**Negative-mode lipids in post-mortem frontal cortex of men with Alzheimer's disease compared with age-matched controls**

Frontal cortex was taken post mortem from men with Alzheimer's disease and from age-matched men without dementia. The tissue was briefly digested with collagenase, and the low-speed pellet was analysed by direct-infusion high-resolution mass spectrometry in negative mode. This mode covers gangliosides, sulfatides, phosphatidylinositols, phosphatidylglycerols and cardiolipins. Gangliosides are sialic-acid-bearing glycosphingolipids abundant in neuronal membranes.

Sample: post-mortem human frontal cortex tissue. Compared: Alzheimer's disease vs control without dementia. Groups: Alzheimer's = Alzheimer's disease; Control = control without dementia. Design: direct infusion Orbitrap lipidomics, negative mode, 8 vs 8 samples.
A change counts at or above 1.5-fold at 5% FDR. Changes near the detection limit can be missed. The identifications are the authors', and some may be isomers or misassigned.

Of 94 compounds tested, 7 were higher and none lower in “Alzheimer's” than in “Control”.

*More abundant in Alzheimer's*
compound,fold change,replicates agreeing
GM3 d38:1,5-fold,8/8
GD2 36:1;O2,4.4-fold,8/8
GM2 d38:1,3.4-fold,7/8
GD3 38:1;O2,3.3-fold,8/8
GD1 37:1;O2,2.4-fold,7/7
GD2 38:1;O2,2.3-fold,8/8
GD3 d36:1,2.2-fold,8/8

Most of the higher species are simple gangliosides of the GM3, GM2, GD3 and GD2 series, or GD1, along with one phosphatidylinositol, PI 36:7. Simple gangliosides are thought to build up in Alzheimer's brain, partly because complex gangliosides are degraded. Post-mortem delay was longer on average in the control brains, which could affect labile lipids.